## Proteus mirabilis erpA (Iron-sulfur cluster insertion protein ErpA)

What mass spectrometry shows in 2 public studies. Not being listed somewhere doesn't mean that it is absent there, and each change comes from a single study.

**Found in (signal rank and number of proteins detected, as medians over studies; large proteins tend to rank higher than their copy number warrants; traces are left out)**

* cultured cells — #1100 of 1700 (1 study)
* biofilm (Proteus mirabilis with Escherichia coli with Enterococcus faecalis) — #2200 of 5700 (1 study)
* biofilm (Proteus mirabilis with Enterococcus faecalis) — #2100 of 5000 (1 study)
* biofilm (Proteus mirabilis with Escherichia coli) — #2200 of 5300 (1 study)